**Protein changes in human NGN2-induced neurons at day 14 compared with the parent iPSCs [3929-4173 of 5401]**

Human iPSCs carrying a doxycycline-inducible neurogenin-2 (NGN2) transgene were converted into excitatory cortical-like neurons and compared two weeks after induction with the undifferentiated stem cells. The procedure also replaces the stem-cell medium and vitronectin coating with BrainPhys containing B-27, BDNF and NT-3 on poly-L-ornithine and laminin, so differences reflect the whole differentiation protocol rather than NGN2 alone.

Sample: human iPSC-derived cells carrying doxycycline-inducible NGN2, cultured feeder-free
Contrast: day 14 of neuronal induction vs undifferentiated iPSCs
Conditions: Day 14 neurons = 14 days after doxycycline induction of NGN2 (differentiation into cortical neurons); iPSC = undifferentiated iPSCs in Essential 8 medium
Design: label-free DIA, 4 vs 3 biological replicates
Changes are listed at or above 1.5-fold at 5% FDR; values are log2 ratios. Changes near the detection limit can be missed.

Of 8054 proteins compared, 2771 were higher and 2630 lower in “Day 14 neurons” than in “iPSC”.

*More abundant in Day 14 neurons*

| Gene | Accession | Protein name | Log2 ratio | Same direction in | q |
| --- | --- | --- | --- | --- | --- |
| TMED7 | Q9Y3B3 | Transmembrane emp24 domain-containing protein 7 | +1.0 | 4/4 | 2e-06 |
| ARPC1A | Q92747 | Actin-related protein 2/3 complex subunit 1A | +1.0 | 4/4 | 1e-07 |
| CAMSAP1 | Q5T5Y3 | Calmodulin-regulated spectrin-associated protein 1 | +1.0 | 4/4 | 9e-07 |
| AGO3 | Q9H9G7 | Protein argonaute-3 | +1.0 | 4/4 | 2e-05 |
| MACROH2A1 | O75367 | Core histone macro-H2A.1 | +1.0 | 4/4 | 5e-07 |
| ATP5F1B | P06576 | ATP synthase F(1) complex subunit beta, mitochondrial | +1.0 | 4/4 | 2e-08 |
| VDAC1 | P21796 | Non-selective voltage-gated ion channel VDAC1 | +1.0 | 4/4 | 8e-08 |
| WASHC5 | Q12768 | WASH complex subunit 5 | +1.0 | 4/4 | 8e-08 |
| ULK3 | Q6PHR2 | Serine/threonine-protein kinase ULK3 | +1.0 | 4/4 | 6e-06 |
| ATP5F1A | P25705 | ATP synthase F(1) complex subunit alpha, mitochondrial | +1.0 | 4/4 | 3e-08 |
| SUCO | Q9UBS9 | SUN domain-containing ossification factor | +1.0 | 4/4 | 5e-05 |
| ATP5PO | P48047 | ATP synthase peripheral stalk subunit OSCP, mitochondrial | +1.0 | 4/4 | 1e-08 |
| EXOC6 | Q8TAG9 | Exocyst complex component 6 | +1.0 | 4/4 | 4e-06 |
| KLHL3 | Q9UH77 | Kelch-like protein 3 | +1.0 | 4/4 | 0.0001 |
| ZER1 | Q7Z7L7 | Protein zer-1 homolog | +1.0 | 4/4 | 1e-05 |
| RAB10 | P61026 | Ras-related protein Rab-10 | +1.0 | 4/4 | 2e-07 |
| ABRAXAS2 | Q15018 | BRISC complex subunit Abraxas 2 | +1.0 | 4/4 | 8e-06 |
| LARGE1 | O95461 | Xylosyl- and glucuronyltransferase LARGE1 | +1.0 | 4/4 | 0.0002 |
| PCDHA11 | Q9Y5I1 | Protocadherin alpha-11 | +1.0 | 4/4 | 0.0003 |
| CD276 | Q5ZPR3 | CD276 antigen | +1.0 | 4/4 | 1e-07 |
| LRSAM1 | Q6UWE0 | E3 ubiquitin-protein ligase LRSAM1 | +1.0 | 4/4 | 1e-06 |
| ARB2A | Q8WUF8 | Cotranscriptional regulator ARB2A | +1.0 | 4/4 | 3e-06 |
| PRKAB1 | Q9Y478 | 5'-AMP-activated protein kinase subunit beta-1 | +1.0 | 4/4 | 1e-05 |
| CHMP6 | Q96FZ7 | Charged multivesicular body protein 6 | +1.0 | 4/4 | 5e-05 |
| CENPV | Q7Z7K6 | Centromere protein V | +1.0 | 4/4 | 9e-07 |
| CAPN7 | Q9Y6W3 | Calpain-7 | +1.0 | 4/4 | 5e-06 |
| FOXK1 | P85037 | Forkhead box protein K1 | +1.0 | 4/4 | 4e-06 |
| C11orf68 | Q9H3H3 | UPF0696 protein C11orf68 | +1.0 | 4/4 | 2e-05 |
| TFPI | P10646 | Tissue factor pathway inhibitor | +1.0 | 3/3 | 0.0002 |
| TLN2 | Q9Y4G6 | Talin-2 | +1.0 | 4/4 | 1e-06 |
| NPTN | Q9Y639 | Neuroplastin | +1.0 | 4/4 | 1e-05 |
| NEURL4 | Q96JN8 | Neuralized-like protein 4 | +1.0 | 4/4 | 7e-07 |
| B3GALT6 | Q96L58 | Beta-1,3-galactosyltransferase 6 | +1.0 | 4/4 | 3e-07 |
| BAZ2B | Q9UIF8 | Bromodomain adjacent to zinc finger domain protein 2B | +1.0 | 4/4 | 5e-06 |
| NUBPL | Q8TB37 | Iron-sulfur cluster transfer protein NUBPL | +1.0 | 4/4 | 0.0001 |
| UCKL1 | Q9NWZ5 | Uridine-cytidine kinase-like 1 | +1.0 | 4/4 | 3e-06 |
| ANK3 | Q12955 | Ankyrin-3 | +1.0 | 4/4 | 6e-07 |
| NCDN | Q9UBB6 | Neurochondrin | +1.0 | 4/4 | 6e-07 |
| IFT122 | Q9HBG6 | Intraflagellar transport protein 122 homolog | +1.0 | 4/4 | 5e-05 |
| GLRX2 | Q9NS18 | Glutaredoxin-2, mitochondrial | +1.0 | 4/4 | 0.0005 |
| KLHL25 | Q9H0H3 | Kelch-like protein 25 | +1.0 | 3/3 | 0.0001 |
| NDUFV3 | P56181 | NADH dehydrogenase [ubiquinone] flavoprotein 3, mitochondrial | +1.0 | 4/4 | 2e-06 |
| NDUFS2 | O75306 | NADH dehydrogenase [ubiquinone] iron-sulfur protein 2, mitochondrial | +1.0 | 4/4 | 3e-08 |
| USE1 | Q9NZ43 | Vesicle transport protein USE1 | +1.0 | 4/4 | 2e-07 |
| CAMLG | P49069 | Guided entry of tail-anchored proteins factor CAMLG | +1.0 | 4/4 | 5e-05 |
| TARS3 | A2RTX5 | Threonine--tRNA ligase 2, cytoplasmic | +1.0 | 4/4 | 1e-06 |
| EDEM3 | Q9BZQ6 | ER degradation-enhancing alpha-mannosidase-like protein 3 | +1.0 | 4/4 | 7e-07 |
| SGPP1 | Q9BX95 | Sphingosine-1-phosphate phosphatase 1 | +1.0 | 3/3 | 0.004 |
| NDUFA13 | Q9P0J0 | NADH dehydrogenase [ubiquinone] 1 alpha subcomplex subunit 13 | +1.0 | 4/4 | 8e-07 |
| NARS2 | Q96I59 | Asparaginyl-tRNA synthetase | +1.0 | 4/4 | 4e-08 |
| RND2 | P52198 | Rho-related GTP-binding protein RhoN | +1.0 | 4/4 | 5e-06 |
| COQ8A | Q8NI60 | Atypical kinase COQ8A, mitochondrial | +1.0 | 4/4 | 1e-06 |
| UBE3C | Q15386 | Ubiquitin-protein ligase E3C | +1.0 | 4/4 | 6e-08 |
| RABGGTA | Q92696 | Geranylgeranyl transferase type-2 subunit alpha | +1.0 | 4/4 | 8e-07 |
| CERK | Q8TCT0 | Ceramide kinase | +1.0 | 4/4 | 3e-05 |
| SLC25A3 | Q00325 | Solute carrier family 25 member 3 | +1.0 | 4/4 | 1e-06 |
| PITHD1 | Q9GZP4 | PITH domain-containing protein 1 | +1.0 | 4/4 | 8e-07 |
| EGLN1 | Q9GZT9 | Egl nine homolog 1 | +1.0 | 4/4 | 1e-05 |
| GLS | O94925 | Glutaminase kidney isoform, mitochondrial | +1.0 | 4/4 | 1e-07 |
| AMPD2 | Q01433 | AMP deaminase 2 | +1.0 | 4/4 | 2e-07 |
| AKAP9 | Q99996 | A-kinase anchor protein 9 | +1.0 | 4/4 | 4e-08 |
| EXOC5 | O00471 | Exocyst complex component 5 | +1.0 | 4/4 | 1e-08 |
| SMYD2 | Q9NRG4 | N-lysine methyltransferase SMYD2 | +1.0 | 4/4 | 5e-05 |
| CTDNEP1 | O95476 | CTD nuclear envelope phosphatase 1 | +1.0 | 4/4 | 0.004 |
| SLC3A2 | P08195 | Amino acid transporter heavy chain SLC3A2 | +1.0 | 4/4 | 2e-07 |
| GPR108 | Q9NPR9 | Protein GPR108 | +1.0 | 4/4 | 0.004 |
| PANX1 | Q96RD7 | Pannexin-1 | +1.0 | 4/4 | 2e-06 |
| WDR45 | Q9Y484 | WD repeat domain phosphoinositide-interacting protein 4 | +1.0 | 4/4 | 9e-06 |
| PTPN9 | P43378 | Tyrosine-protein phosphatase non-receptor type 9 | +1.0 | 4/4 | 6e-07 |
| ZNF629 | Q9UEG4 | Zinc finger protein 629 | +1.0 | 4/4 | 2e-06 |
| PIP4K2A | P48426 | Phosphatidylinositol 5-phosphate 4-kinase type-2 alpha | +1.0 | 4/4 | 3e-07 |
| POGK | Q9P215 | Pogo transposable element with KRAB domain | +1.0 | 4/4 | 1e-06 |
| TMEM263 | Q8WUH6 | Transmembrane protein 263 | +1.0 | 4/4 | 5e-05 |
| FAM118A | Q9NWS6 | Protein FAM118A | +1.0 | 4/4 | 0.0006 |
| NDUFA6 | P56556 | NADH dehydrogenase [ubiquinone] 1 alpha subcomplex subunit 6 | +1.0 | 4/4 | 4e-08 |
| AGK | Q53H12 | Acylglycerol kinase, mitochondrial | +1.0 | 4/4 | 2e-08 |
| PEX6 | Q13608 | Peroxisomal ATPase PEX6 | +1.0 | 4/4 | 1e-05 |
| POMGNT2 | Q8NAT1 | Protein O-linked-mannose beta-1,4-N-acetylglucosaminyltransferase 2 | +1.0 | 4/4 | 1e-05 |
| CORO1C | Q9ULV4 | Coronin-1C | +1.0 | 4/4 | 4e-07 |
| RNF121 | Q9H920 | E3 ubiquitin ligase RNF121 | +1.0 | 4/4 | 0.0001 |
| ALDH7A1 | P49419 | Alpha-aminoadipic semialdehyde dehydrogenase | +1.0 | 4/4 | 1e-07 |
| PPM1A | P35813 | Protein phosphatase 1A | +1.0 | 4/4 | 3e-06 |
| ZNF618 | Q5T7W0 | Zinc finger protein 618 | +1.0 | 4/4 | 2e-06 |
| ARRB1 | P49407 | Beta-arrestin-1 | +1.0 | 4/4 | 7e-07 |
| ATPAF2 | Q8N5M1 | ATP synthase mitochondrial F1 complex assembly factor 2 | +1.0 | 4/4 | 1e-07 |
| FAM120C | Q9NX05 | Constitutive coactivator of PPAR-gamma-like protein 2 | +1.0 | 4/4 | 0.0001 |
| KBTBD2 | Q8IY47 | Kelch repeat and BTB domain-containing protein 2 | +1.0 | 4/4 | 3e-06 |
| HLCS | P50747 | Biotin--protein ligase | +1.0 | 4/4 | 4e-07 |
| SNF8 | Q96H20 | Vacuolar-sorting protein SNF8 | +1.0 | 4/4 | 2e-06 |
| MT-ND5 | P03915 | NADH-ubiquinone oxidoreductase chain 5 | +1.0 | 4/4 | 1e-07 |
| VPS53 | Q5VIR6 | Vacuolar protein sorting-associated protein 53 homolog | +1.0 | 4/4 | 5e-08 |
| ANKRD16 | Q6P6B7 | Ankyrin repeat domain-containing protein 16 | +1.0 | 4/4 | 7e-05 |
| BRF1 | Q92994 | Transcription factor IIIB 90 kDa subunit | +1.0 | 4/4 | 3e-05 |
| LMBRD1 | Q9NUN5 | Lysosomal cobalamin transport escort protein LMBD1 | +1.0 | 4/4 | 0.0001 |
| CCDC91 | Q7Z6B0 | Coiled-coil domain-containing protein 91 | +1.0 | 4/4 | 7e-06 |
| ADO | Q96SZ5 | 2-aminoethanethiol dioxygenase | +1.0 | 4/4 | 4e-07 |
| USP46 | P62068 | Ubiquitin carboxyl-terminal hydrolase 46 | +1.0 | 4/4 | 7e-07 |
| GPX4 | P36969 | Phospholipid hydroperoxide glutathione peroxidase GPX4 | +1.0 | 4/4 | 2e-07 |
| WHR1 | P49842 | Winged helix repair factor 1 | +1.0 | 4/4 | 3e-05 |
| IDH3A | P50213 | Isocitrate dehydrogenase [NAD] subunit alpha, mitochondrial | +1.0 | 4/4 | 8e-08 |
| TRIM21 | P19474 | E3 ubiquitin-protein ligase TRIM21 | +1.0 | 4/4 | 4e-06 |
| SKIC3 | Q6PGP7 | Superkiller complex protein 3 | +1.0 | 4/4 | 4e-08 |
| BCKDHB | P21953 | 2-oxoisovalerate dehydrogenase subunit beta, mitochondrial | +1.0 | 4/4 | 2e-07 |
| MDK | P21741 | Midkine | +1.0 | 4/4 | 0.002 |
| DLGAP1 | O14490 | Disks large-associated protein 1 | +1.0 | 4/4 | 0.01 |
| GDE1 | Q9NZC3 | Glycerophosphodiester phosphodiesterase 1 | +1.0 | 4/4 | 6e-07 |
| DEPDC5 | O75140 | GATOR1 complex protein DEPDC5 | +1.0 | 4/4 | 0.002 |
| ATP6AP1 | Q15904 | V-type proton ATPase subunit S1 | +1.0 | 4/4 | 2e-07 |
| GABARAPL2 | P60520 | Gamma-aminobutyric acid receptor-associated protein-like 2 | +1.0 | 4/4 | 6e-06 |
| DESI1 | Q6ICB0 | Desumoylating isopeptidase 1 | +1.0 | 4/4 | 0.0001 |
| SYNRG | Q9UMZ2 | Synergin gamma | +1.0 | 4/4 | 5e-06 |
| EXOG | Q9Y2C4 | Nuclease EXOG, mitochondrial | +1.0 | 4/4 | 3e-05 |
| NDUFB10 | O96000 | NADH dehydrogenase [ubiquinone] 1 beta subcomplex subunit 10 | +1.0 | 4/4 | 8e-07 |
| FYTTD1 | Q96QD9 | UAP56-interacting factor | +1.0 | 4/4 | 9e-07 |
| MPDU1 | O75352 | Mannose-P-dolichol utilization defect 1 protein | +1.0 | 4/4 | 8e-07 |
| JMJD7 | P0C870 | Bifunctional peptidase and (3S)-lysyl hydroxylase JMJD7 | +1.0 | 4/4 | 1e-05 |
| CS | O75390 | Citrate synthase, mitochondrial | +1.0 | 4/4 | 2e-08 |
| SNX14 | Q9Y5W7 | Sorting nexin-14 | +1.0 | 4/4 | 0.0001 |
| SPR | P35270 | Sepiapterin reductase | +1.0 | 4/4 | 0.0006 |
| NELL2 | Q99435 | Protein kinase C-binding protein NELL2 | +1.0 | 4/4 | 9e-06 |
| LMF2 | Q9BU23 | Lipase maturation factor 2 | +1.0 | 4/4 | 6e-06 |
| MINK1 | Q8N4C8 | Misshapen-like kinase 1 | +1.0 | 4/4 | 1e-07 |
| PREB | Q9HCU5 | Guanine nucleotide-exchange factor SEC12 | +1.0 | 4/4 | 3e-07 |

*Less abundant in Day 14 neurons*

| Gene name | Accession | Protein name | Log2 ratio | Same direction in | q |
| --- | --- | --- | --- | --- | --- |
| RPS3 | P23396 | Small ribosomal subunit protein uS3 | -1.0 | 4/4 | 6e-08 |
| CDKN2A | P42771 | Cyclin-dependent kinase inhibitor 2A | -1.0 | 3/3 | 0.0007 |
| SMU1 | Q2TAY7 | WD40 repeat-containing protein SMU1 | -1.0 | 4/4 | 5e-06 |
| IWS1 | Q96ST2 | Protein IWS1 homolog | -1.0 | 4/4 | 3e-08 |
| FASN | P49327 | Fatty acid synthase | -1.0 | 4/4 | 5e-08 |
| PNN | Q9H307 | Pinin | -1.0 | 4/4 | 2e-08 |
| KIAA1958 | Q8N8K9 | Uncharacterized protein KIAA1958 | -1.0 | 4/4 | 0.0007 |
| NUP214 | P35658 | Nuclear pore complex protein Nup214 | -1.0 | 4/4 | 4e-08 |
| AKAP13 | Q12802 | A-kinase anchor protein 13 | -1.0 | 4/4 | 2e-06 |
| PUF60 | Q9UHX1 | Poly(U)-binding-splicing factor PUF60 | -1.0 | 4/4 | 3e-08 |
| DDX52 | Q9Y2R4 | Probable ATP-dependent RNA helicase DDX52 | -1.0 | 4/4 | 8e-08 |
| MBTD1 | Q05BQ5 | MBT domain-containing protein 1 | -1.0 | 4/4 | 4e-06 |
| GATAD1 | Q8WUU5 | GATA zinc finger domain-containing protein 1 | -0.9 | 4/4 | 8e-05 |
| PDZD11 | Q5EBL8 | PDZ domain-containing protein 11 | -0.9 | 3/3 | 2e-05 |
| NEPRO | Q6NW34 | Nucleolus and neural progenitor protein | -0.9 | 4/4 | 2e-06 |
| MTG1 | Q9BT17 | Mitochondrial ribosome-associated GTPase 1 | -0.9 | 4/4 | 8e-06 |
| RPS23 | P62266 | Small ribosomal subunit protein uS12 | -0.9 | 4/4 | 2e-05 |
| ZNF581 | Q9P0T4 | Zinc finger protein 581 | -0.9 | 4/4 | 0.001 |
| MED4 | Q9NPJ6 | Mediator of RNA polymerase II transcription subunit 4 | -0.9 | 4/4 | 3e-07 |
| DDRGK1 | Q96HY6 | DDRGK domain-containing protein 1 | -0.9 | 4/4 | 6e-06 |
| KARS1 | Q15046 | Lysine--tRNA ligase | -0.9 | 4/4 | 3e-07 |
| L3MBTL3 | Q96JM7 | Lethal(3)malignant brain tumor-like protein 3 | -0.9 | 4/4 | 3e-06 |
| XPO4 | Q9C0E2 | Exportin-4 | -0.9 | 4/4 | 1e-07 |
| BCL7C | Q8WUZ0 | B-cell CLL/lymphoma 7 protein family member C | -0.9 | 4/4 | 3e-06 |
| WBP11 | Q9Y2W2 | WW domain-binding protein 11 | -0.9 | 4/4 | 3e-06 |
| RPRD2 | Q5VT52 | Regulation of nuclear pre-mRNA domain-containing protein 2 | -0.9 | 4/4 | 4e-06 |
| TFDP1 | Q14186 | Transcription factor Dp-1 | -0.9 | 4/4 | 3e-05 |
| CUX1 | P39880 | Homeobox protein cut-like 1 | -0.9 | 4/4 | 1e-06 |
| SPEN | Q96T58 | Msx2-interacting protein | -0.9 | 4/4 | 2e-06 |
| SHC1 | P29353 | SHC-transforming protein 1 | -0.9 | 4/4 | 8e-07 |
| RPL15 | P61313 | Large ribosomal subunit protein eL15 | -0.9 | 4/4 | 2e-06 |
| RIDA | P52758 | 2-iminobutanoate/2-iminopropanoate deaminase | -0.9 | 4/4 | 8e-07 |
| GCC2 | Q8IWJ2 | GRIP and coiled-coil domain-containing protein 2 | -0.9 | 4/4 | 5e-07 |
| ENO1 | P06733 | Alpha-enolase | -0.9 | 4/4 | 2e-06 |
| PLD2 | O14939 | Phospholipase D2 | -0.9 | 4/4 | 3e-05 |
| POLR1D | P0DPB6 | DNA-directed RNA polymerases I and III subunit RPAC2 | -0.9 | 4/4 | 4e-06 |
| DDX55 | Q8NHQ9 | ATP-dependent RNA helicase DDX55 | -0.9 | 4/4 | 1e-06 |
| TBC1D22A | Q8WUA7 | TBC1 domain family member 22A | -0.9 | 4/4 | 6e-05 |
| PISD | Q9UG56 | Phosphatidylserine decarboxylase proenzyme, mitochondrial | -0.9 | 4/4 | 1e-05 |
| POLR1C | O15160 | DNA-directed RNA polymerases I and III subunit RPAC1 | -0.9 | 4/4 | 5e-08 |
| STRAP | Q9Y3F4 | Serine-threonine kinase receptor-associated protein | -0.9 | 4/4 | 3e-08 |
| HNRNPA1 | P09651 | Heterogeneous nuclear ribonucleoprotein A1 | -0.9 | 4/4 | 6e-06 |
| DNAJC8 | O75937 | DnaJ homolog subfamily C member 8 | -0.9 | 4/4 | 2e-07 |
| RPS24 | P62847 | Small ribosomal subunit protein eS24 | -0.9 | 4/4 | 2e-05 |
| GCLC | P48506 | Glutamate--cysteine ligase catalytic subunit | -0.9 | 4/4 | 3e-06 |
| CLP1 | Q92989 | Polyribonucleotide 5'-hydroxyl-kinase Clp1 | -0.9 | 4/4 | 1e-07 |
| YEATS4 | O95619 | YEATS domain-containing protein 4 | -0.9 | 4/4 | 2e-07 |
| THRAP3 | Q9Y2W1 | Thyroid hormone receptor-associated protein 3 | -0.9 | 4/4 | 4e-08 |
| QRICH1 | Q2TAL8 | Transcriptional regulator QRICH1 | -0.9 | 4/4 | 3e-07 |
| AKAP1 | Q92667 | A-kinase anchor protein 1, mitochondrial | -0.9 | 4/4 | 2e-06 |
| YTHDF3 | Q7Z739 | YTH domain-containing family protein 3 | -0.9 | 4/4 | 6e-06 |
| GART | P22102 | Trifunctional purine biosynthetic protein adenosine-3 | -0.9 | 4/4 | 6e-08 |
| THADA | Q6YHU6 | tRNA (32-2'-O)-methyltransferase regulator THADA | -0.9 | 4/4 | 1e-06 |
| DHX29 | Q7Z478 | ATP-dependent RNA helicase DHX29 | -0.9 | 4/4 | 1e-07 |
| ZNF644 | Q9H582 | Zinc finger protein 644 | -0.9 | 4/4 | 3e-05 |
| SNRPA1 | P09661 | U2 small nuclear ribonucleoprotein A' | -0.9 | 4/4 | 4e-07 |
| ZSCAN21 | Q9Y5A6 | Zinc finger and SCAN domain-containing protein 21 | -0.9 | 4/4 | 0.0001 |
| ADNP2 | Q6IQ32 | Activity-dependent neuroprotector homeobox protein 2 | -0.9 | 4/4 | 0.0003 |
| TTC19 | Q6DKK2 | Tetratricopeptide repeat protein 19, mitochondrial | -0.9 | 4/4 | 2e-06 |
| GOSR1 | O95249 | Golgi SNAP receptor complex member 1 | -0.9 | 4/4 | 2e-05 |
| ZNF195 | O14628 | Zinc finger protein 195 | -0.9 | 4/4 | 0.0001 |
| PARN | O95453 | Poly(A)-specific ribonuclease PARN | -0.9 | 4/4 | 2e-06 |
| MRGBP | Q9NV56 | MRG/MORF4L-binding protein | -0.9 | 4/4 | 0.0006 |
| RPS16 | P62249 | Small ribosomal subunit protein uS9 | -0.9 | 4/4 | 9e-08 |
| SLC4A1AP | Q9BWU0 | Kanadaptin | -0.9 | 4/4 | 6e-07 |
| TMTC3 | Q6ZXV5 | Protein O-mannosyl-transferase TMTC3 | -0.9 | 4/4 | 8e-06 |
| PAXIP1 | Q6ZW49 | PAX-interacting protein 1 | -0.9 | 4/4 | 3e-05 |
| POLR3C | Q9BUI4 | DNA-directed RNA polymerase III subunit RPC3 | -0.9 | 4/4 | 9e-06 |
| DKC1 | O60832 | H/ACA ribonucleoprotein complex subunit DKC1 | -0.9 | 4/4 | 4e-08 |
| NOS1AP | O75052 | Carboxyl-terminal PDZ ligand of neuronal nitric oxide synthase protein | -0.9 | 4/4 | 0.002 |
| RPS2 | P15880 | Small ribosomal subunit protein uS5 | -0.9 | 4/4 | 1e-07 |
| ZNF207 | O43670 | BUB3-interacting and GLEBS motif-containing protein ZNF207 | -0.9 | 4/4 | 1e-06 |
| ISY1 | Q9ULR0 | Pre-mRNA-splicing factor ISY1 homolog | -0.9 | 4/4 | 1e-06 |
| CDK13 | Q14004 | Cyclin-dependent kinase 13 | -0.9 | 4/4 | 1e-05 |
| NAT10 | Q9H0A0 | RNA cytidine acetyltransferase | -0.9 | 4/4 | 3e-07 |
| EEF1B2 | P24534 | Elongation factor 1-beta | -0.9 | 4/4 | 2e-05 |
| ELAC2 | Q9BQ52 | Zinc phosphodiesterase ELAC protein 2 | -0.9 | 4/4 | 5e-08 |
| SNRPD2 | P62316 | Small nuclear ribonucleoprotein Sm D2 | -0.9 | 4/4 | 4e-07 |
| MITD1 | Q8WV92 | MIT domain-containing protein 1 | -0.9 | 4/4 | 2e-05 |
| GTF2F2 | P13984 | General transcription factor IIF subunit 2 | -0.9 | 4/4 | 1e-06 |
| GATC | O43716 | Glutamyl-tRNA(Gln) amidotransferase subunit C, mitochondrial | -0.9 | 4/4 | 4e-06 |
| PSAT1 | Q9Y617 | Phosphoserine aminotransferase | -0.9 | 4/4 | 4e-05 |
| UBLCP1 | Q8WVY7 | Ubiquitin-like domain-containing CTD phosphatase 1 | -0.9 | 4/4 | 2e-07 |
| DAXX | Q9UER7 | Death domain-associated protein 6 | -0.9 | 4/4 | 7e-06 |
| LACTB2 | Q53H82 | Endoribonuclease LACTB2 | -0.9 | 4/4 | 4e-07 |
| DDX3X | O00571 | ATP-dependent RNA helicase DDX3X | -0.9 | 4/4 | 3e-07 |
| CCDC59 | Q9P031 | Thyroid transcription factor 1-associated protein 26 | -0.9 | 3/3 | 2e-06 |
| RPL8 | P62917 | Large ribosomal subunit protein uL2 | -0.9 | 4/4 | 8e-07 |
| ARHGAP12 | Q8IWW6 | Rho GTPase-activating protein 12 | -0.9 | 4/4 | 7e-07 |
| SAMD4B | Q5PRF9 | Protein Smaug homolog 2 | -0.9 | 4/4 | 7e-06 |
| TSPAN4 | O14817 | Tetraspanin-4 | -0.9 | 4/4 | 2e-05 |
| LARP4B | Q92615 | La-related protein 4B | -0.9 | 4/4 | 1e-05 |
| BRD7 | Q9NPI1 | Bromodomain-containing protein 7 | -0.9 | 4/4 | 6e-06 |
| RPP25 | Q9BUL9 | Ribonuclease P protein subunit p25 | -0.9 | 4/4 | 5e-06 |
| EIF5 | P55010 | Eukaryotic translation initiation factor 5 | -0.9 | 4/4 | 2e-07 |
| WTAP | Q15007 | Pre-mRNA-splicing regulator WTAP | -0.9 | 4/4 | 1e-06 |
| BMS1 | Q14692 | Ribosome biogenesis protein BMS1 homolog | -0.9 | 4/4 | 2e-07 |
| CLIC4 | Q9Y696 | Chloride intracellular channel protein 4 | -0.9 | 4/4 | 2e-05 |
| WIZ | O95785 | Protein Wiz | -0.9 | 4/4 | 4e-07 |
| IPO7 | O95373 | Importin-7 | -0.9 | 4/4 | 5e-07 |
| HCFC1 | P51610 | Host cell factor 1 | -0.9 | 4/4 | 4e-08 |
| IMP3 | Q9NV31 | U3 small nucleolar ribonucleoprotein protein IMP3 | -0.9 | 4/4 | 6e-07 |
| API5 | Q9BZZ5 | Apoptosis inhibitor 5 | -0.9 | 4/4 | 1e-07 |
| GLTP | Q9NZD2 | Glycolipid transfer protein | -0.9 | 2/2 | 0.0003 |
| ARMT1 | Q9H993 | Damage-control phosphatase ARMT1 | -0.9 | 4/4 | 4e-07 |
| SMARCA1 | P28370 | SWI/SNF-related matrix-associated actin-dependent regulator of chromatin subfamily A member 1 | -0.9 | 4/4 | 3e-08 |
| TTLL12 | Q14166 | Tubulin--tyrosine ligase-like protein 12 | -0.9 | 4/4 | 3e-07 |
| GFER | P55789 | FAD-linked sulfhydryl oxidase ALR | -0.9 | 4/4 | 4e-06 |
| U2SURP | O15042 | U2 snRNP-associated SURP motif-containing protein | -0.9 | 4/4 | 5e-08 |
| EIF3I | Q13347 | Eukaryotic translation initiation factor 3 subunit I | -0.9 | 4/4 | 6e-08 |
| GTPBP8 | Q8N3Z3 | GTP-binding protein 8 | -0.9 | 4/4 | 7e-07 |
| RPL34 | P49207 | Large ribosomal subunit protein eL34 | -0.9 | 4/4 | 1e-05 |
| MRM1 | Q6IN84 | rRNA methyltransferase 1, mitochondrial | -0.9 | 4/4 | 2e-06 |
| LRP6 | O75581 | Low-density lipoprotein receptor-related protein 6 | -0.9 | 2/2 | 0.009 |
| ATG2A | Q2TAZ0 | Autophagy-related protein 2 homolog A | -0.9 | 4/4 | 0.0004 |
| DZIP3 | Q86Y13 | E3 ubiquitin-protein ligase DZIP3 | -0.9 | 4/4 | 0.0002 |
| CD46 | P15529 | Membrane cofactor protein | -0.9 | 4/4 | 4e-06 |
| GTF2H2C | Q6P1K8 | General transcription factor IIH subunit 2-like protein | -0.9 | 4/4 | 6e-07 |
| FGD6 | Q6ZV73 | FYVE, RhoGEF and PH domain-containing protein 6 | -0.9 | 4/4 | 0.002 |
| LAMB2 | P55268 | Laminin subunit beta-2 | -0.9 | 4/4 | 2e-06 |
| DFFA | O00273 | DNA fragmentation factor subunit alpha | -0.9 | 4/4 | 3e-06 |
| SF3B6 | Q9Y3B4 | Splicing factor 3B subunit 6 | -0.9 | 4/4 | 3e-07 |